# STX17 Syntaxin-17 in Homo sapiens [P56962] (entries 1 to 171 of 343)

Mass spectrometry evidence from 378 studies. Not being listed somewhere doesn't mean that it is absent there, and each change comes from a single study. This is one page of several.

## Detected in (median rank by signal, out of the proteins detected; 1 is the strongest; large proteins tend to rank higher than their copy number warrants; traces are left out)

• LNCaP AI cells [#1500 of 6700 (1 study)]
• LS174T cells [#1500 of 6000 (1 study)]
• VL-17A cells [#1900 of 6100 (1 study)]
• lung adenocarcinoma cells [#2200 of 7100 (2 studies, 1500 to 3000)]
• germinal vesicle oocytes [#2200 of 6000 (1 study)]
• K029A cells [#2300 of 6600 (1 study)]
• SK-OV-3 cells [#2000 of 4900 (1 study)]
• breast tumor [#2000 of 4400 (2 studies, 1900 to 2000)]
• melanoma [#2600 of 7400 (2 studies, 2000 to 3100)]
• skin tumor [#2500 of 6500 (1 study)]
• induced hepatocytes [#2400 of 5900 (1 study)]
• hippocampus [#2300 of 5300 (1 study)]
• neural stem cells [#2900 of 8400 (2 studies, 2500 to 3200)]
• MM.1S cells [#2700 of 6900 (4 studies, 1500 to 3300)]
• WM239A cells [#2700 of 7200 (1 study)]
• granulosa cells [#2500 of 5700 (1 study)]
• prostate cancer organoids [#2700 of 7100 (1 study)]
• CaOV3 cells [#2300 of 5000 (1 study)]
• MCF7 and T47D cells [#2800 of 7400 (1 study)]
• AMO-1 cells [#1700 of 2600 (1 study)]
• pelvis bone marrow [#2500 of 5500 (1 study)]
• HaCaT cells (Homo sapiens with Human alphaherpesvirus 1) [#2600 of 5800 (1 study)]
• BeWo b30 cells [#2200 of 4000 (1 study)]
• embryonic stem cells [#3200 of 8400 (2 studies, 2900 to 3600)]
• iPSC-derived cardiomyocytes [#3300 of 8600 (2 studies, 2000 to 4500)]
• exocrine pancreas [#2900 of 6700 (1 study)]
• prefrontal cortex [#3300 of 8500 (1 study)]
• IGROV1 cells [#2500 of 5200 (1 study)]
• CA1 region of hippocampus [#2600 of 5300 (1 study)]
• kidney [#2400 of 4500 (1 study)]
• THP-1 cells [#2800 of 6300 (4 studies, 2600 to 3300)]
• Ramos cells [#2900 of 6600 (3 studies, 2700 to 3400)]
• pancreatic cancer cells [#2300 of 4000 (1 study)]
• RKO cells [#3100 of 7100 (4 studies, 1700 to 5000)]
• SW620 cells [#3100 of 7200 (2 studies, 1200 to 4900)]
• N/TERT-1 keratinocytes [#3000 of 6900 (1 study)]
• Purkinje cells [#2100 of 3400 (1 study)]
• temporal cortex [#2500 of 4800 (2 studies, 2200 to 2800)]
• OVSAHO cells [#2600 of 5000 (1 study)]
• choroid plexus organoids [#2900 of 6300 (1 study)]
• iPSC-derived dopaminergic neurons [#3500 of 8800 (1 study)]
• mobilized peripheral blood CD34+ cells [#3400 of 8300 (1 study)]
• pancreas [#2800 of 5500 (2 studies, 1500 to 4100)]
• T-ALL cells [#3300 of 7500 (1 study)]
• NCI-H660 cells [#3700 of 9500 (1 study)]
• adrenal gland [#3000 of 6300 (1 study)]
• leukemic stem/progenitor cells [#3400 of 7800 (1 study)]
• bone marrow plasma cells [#2700 of 4900 (2 studies, 2600 to 2800)]
• differentiated neural progenitor cells [#3000 of 5900 (1 study)]
• right atrium [#2800 of 5200 (1 study)]
• AGS cells [#2800 of 5300 (3 studies, 2700 to 5100)]
• EBC-1 cells [#2700 of 5000 (2 studies, 1600 to 3900)]
• vertebra bone marrow [#2900 of 5400 (1 study)]
• Caco-2 cells [#2800 of 5200 (3 studies, 2800 to 4700)]
• KURAMOCHI cells [#2800 of 5100 (1 study)]
• OV231 cells [#3400 of 7200 (1 study)]
• MCF-7 cells [#3300 of 6900 (13 studies, middle half 2500 to 4000)]
• SW480 cells [#3500 of 7900 (5 studies, 2300 to 5300)]
• Caco-2 cells (Homo sapiens with Severe acute respiratory syndrome coronavirus 2) [#2700 of 4700 (2 studies, 2600 to 2800)]
• T47D cells [#3200 of 6400 (2 studies, 2700 to 3700)]
• BT-474 cells [#3600 of 8000 (2 studies, 3200 to 4000)]
• LP-1 cells [#3600 of 8100 (1 study)]
• JeKo-1 cells [#3000 of 5500 (1 study)]
• JHOC-5 cells [#3400 of 6900 (2 studies, 2000 to 4700)]
• THP-1 macrophages [#3000 of 5500 (3 studies, 2800 to 3200)]
• NCI-H2030 cells [#3200 of 6200 (1 study)]
• DLD-1 cells [#3900 of 8900 (3 studies, 3500 to 4000)]
• LS1034 cells [#3600 of 7900 (1 study)]
• perirhinal cortex [#2900 of 4900 (1 study)]
• HCT-15 cells [#3000 of 5400 (1 study)]
• limbal epithelial stem cells [#2600 of 4100 (1 study)]
• THP-1 cells (Homo sapiens with Semliki Forest virus) [#2900 of 4900 (1 study)]
• SH-SY5Y cells [#3800 of 8400 (9 studies, middle half 3100 to 4500)]
• iPSC-derived midbrain dopaminergic neurons [#3400 of 6800 (2 studies, 3200 to 3600)]
• peripheral blood mononuclear cells [#3300 of 6500 (2 studies, 2400 to 4200)]
• entorhinal cortex [#2900 of 4800 (1 study)]
• MDA-MB-468 cells [#3900 of 8800 (2 studies, 3300 to 4400)]
• cancer cell lines [#3600 of 7300 (1 study)]
• urothelial cells (Homo sapiens with BK polyomavirus) [#3600 of 7500 (1 study)]
• placenta barrier model [#3500 of 7000 (1 study)]
• CD34+ hematopoietic stem/progenitor cells [#3500 of 7000 (1 study)]
• HL-60 cells [#3100 of 5500 (2 studies, 2500 to 3700)]
• A2780 cells [#3300 of 6100 (2 studies, 1600 to 5000)]
• OPM-2 cells [#3800 of 8100 (1 study)]
• PSN1 cells [#4000 of 8900 (1 study)]
• DAOY cells [#3600 of 7000 (1 study)]
• keratinocytes [#2600 of 3800 (1 study)]
• H460 cells [#3500 of 6500 (1 study)]
• Jurkat cells [#3700 of 7500 (7 studies, 2400 to 5600)]
• urothelial cells [#3700 of 7500 (1 study)]
• KYSE-270 cells [#3900 of 8300 (1 study)]
• liver spheroids [#3300 of 5900 (1 study)]
• PEO1 cells [#3400 of 6300 (1 study)]
• A549 cells [#3700 of 7400 (13 studies, middle half 3100 to 4600)]
• pancreatic islets [#3600 of 6900 (1 study)]
• iPSC-derived astrocytes [#3600 of 6800 (4 studies, 2400 to 4600)]
• dermal fibroblasts [#3300 of 5900 (3 studies, 3000 to 5500)]
• U251 cells [#3600 of 6600 (2 studies, 3400 to 3800)]
• Flp-In 293 cells [#3800 of 7700 (1 study)]
• A549 cells (Homo sapiens with Influenza A virus) [#4100 of 8600 (3 studies, 3900 to 4200)]
• glioblastoma [#4000 of 8300 (2 studies, 2300 to 5700)]
• brain [#3500 of 6300 (1 study)]
• intestinal organoid monolayers (Homo sapiens with microbial community) [#3500 of 6300 (1 study)]
• MDA-MB-231 cells [#4000 of 8200 (6 studies, 2300 to 5200)]
• HEK293 cells [#3700 of 7100 (23 studies, middle half 3100 to 4400)]
• valve interstitial cells [#3900 of 7600 (1 study)]
• NIH:OVCAR-3 cells [#3100 of 4900 (1 study)]
• BE(2)-C cells [#3800 of 7400 (1 study)]
• prostate cancer cells [#4400 of 9600 (1 study)]
• pericytes (Homo sapiens with Severe acute respiratory syndrome coronavirus 2) [#3600 of 6500 (1 study)]
• colorectal tumor [#4500 of 10000 (1 study)]
• primary hepatocytes [#3300 of 5400 (2 studies, 3000 to 3600)]
• Panc 10.05 cells [#3300 of 5500 (1 study)]
• CD4+ T cells [#4000 of 7700 (2 studies, 2900 to 5000)]
• skin organoid epidermis [#3800 of 7100 (1 study)]
• cerebral organoids [#3700 of 6800 (2 studies, 3600 to 3900)]
• EGI-1 cells [#3500 of 5800 (1 study)]
• H441 cells [#4000 of 7700 (2 studies, 3400 to 4600)]
• cholangiocytes [#3900 of 7500 (1 study)]
• hepatocytes [#3300 of 5200 (2 studies, 3000 to 3600)]
• VCaP cells [#3600 of 6300 (2 studies, 2900 to 4300)]
• GAMG cells [#3700 of 6600 (1 study)]
• HepG2 cells [#4000 of 7800 (12 studies, middle half 3400 to 4600)]
• peripheral blood AML blasts [#3400 of 5500 (1 study)]
• PC-3 cells [#3900 of 7200 (4 studies, 3000 to 5200)]
• colorectal cancer organoids [#3600 of 6200 (1 study)]
• Merkel cell carcinoma xenograft tumor (Homo sapiens with Mus musculus) [#4800 of 11000 (1 study)]
• GP2d cells [#3800 of 6700 (1 study)]
• iPSC-derived midbrain progenitor cells [#3800 of 6700 (1 study)]
• vertebra [#3500 of 5700 (1 study)]
• MEG-01 cells [#4000 of 7300 (2 studies, 3800 to 4200)]
• skin [#3400 of 5400 (1 study)]
• SEM cells [#4200 of 8100 (1 study)]
• SU.86.86 cells [#4200 of 7900 (1 study)]
• pericytes (Homo sapiens with Human immunodeficiency virus 1 with Severe acute respiratory syndrome coronavirus 2) [#3800 of 6500 (1 study)]
• A-498 cells [#4000 of 7400 (1 study)]
• mesenchymal stem cells [#4000 of 7200 (2 studies)]
• induced pluripotent stem cells [#4200 of 7700 (7 studies, 3500 to 4700)]
• dermal microvascular endothelial cells [#3900 of 6700 (2 studies, 3500 to 4300)]
• LNCaP cells [#3800 of 6400 (4 studies, 2400 to 4300)]
• LM2 cells [#4100 of 7400 (1 study)]
• Huh7 cells [#4200 of 7900 (6 studies, 1700 to 5900)]
• induced neurons [#4200 of 7600 (3 studies, 3400 to 5000)]
• lung tumor [#3900 of 6800 (2 studies, 3700 to 4200)]
• LPS141 cells [#3900 of 6600 (1 study)]
• HT-29 cells [#4600 of 9100 (3 studies, 3500 to 5100)]
• 22Rv1 cells [#3800 of 6300 (2 studies, 3500 to 4100)]
• HAP1 cells [#4100 of 7400 (6 studies, 3600 to 4700)]
• A549 cells (Homo sapiens with Influenza B virus) [#3500 of 5300 (1 study)]
• CD8+ CAR-T cells [#3800 of 6400 (1 study)]
• MIA PaCa-2 cells [#4500 of 8600 (1 study)]
• MOLT-4 cells [#3800 of 6100 (1 study)]
• astrocytes (Homo sapiens with Severe acute respiratory syndrome coronavirus 2) [#3600 of 5600 (1 study)]
• jejunal enterocytes [#3800 of 6200 (1 study)]
• SK-MEL-2 cells [#3900 of 6600 (1 study)]
• astrocytes (Homo sapiens with Human immunodeficiency virus 1 with Severe acute respiratory syndrome coronavirus 2) [#3600 of 5600 (1 study)]
• renal proximal tubular epithelial cells [#4200 of 7500 (1 study)]
• HFFF-TERT fibroblasts (Homo sapiens with Human betaherpesvirus 5) [#4100 of 7000 (2 studies, 3600 to 4500)]
• HEK293T cells (Homo sapiens with Severe acute respiratory syndrome coronavirus 2) [#3500 of 5200 (1 study)]
• iPSC-derived macrophages [#4100 of 7200 (2 studies, 2100 to 6200)]
• retinal pigment epithelium [#4100 of 7100 (1 study)]
• A431 cells [#4400 of 8000 (2 studies, 4200 to 4600)]
• HEK293 Flp-In cells [#4500 of 8400 (1 study)]
• KG-1a cells [#3800 of 6000 (1 study)]
• AML cells [#3800 of 6000 (3 studies, 2900 to 4600)]
• Huh7 cells (Homo sapiens with MERS coronavirus) [#4100 of 6900 (1 study)]
• naive T cells [#3700 of 5400 (1 study)]
• LS180 cells [#5200 of 11000 (1 study)]
• QBI-293 cells [#4200 of 7000 (1 study)]
• pancreatic tumor [#4500 of 8200 (2 studies, 4500 to 4600)]
• BT-549 cells [#4200 of 7000 (1 study)]